**PF3D7_1306900 U1 small nuclear ribonucleoprotein A, putative in Plasmodium falciparum**

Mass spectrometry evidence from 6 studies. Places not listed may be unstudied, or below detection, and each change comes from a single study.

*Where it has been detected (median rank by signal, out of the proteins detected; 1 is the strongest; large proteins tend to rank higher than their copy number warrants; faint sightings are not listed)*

• asexual blood stage (Plasmodium falciparum with Homo sapiens): #1000 of 5900 (1 study)
• cultured cells (Plasmodium falciparum with Homo sapiens): #900 of 2500 (1 study)
• gametocytes: #1300 of 4300 (1 study)
• cultured cells: #1300 of 3800 (2 studies, 1100 to 1500)
• stage V gametocytes: #1400 of 2300 (1 study)

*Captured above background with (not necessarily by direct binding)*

• PhIL1-BirA-GFP with biotin vs wild-type 3D7 with biotin, in streptavidin pull-downs from Plasmodium falciparum PfPhIL1-BirA-GFP blood-stage parasites vs streptavidin pull-downs from Plasmodium falciparum 3D7 blood-stage parasites: 2.4-fold (n=2)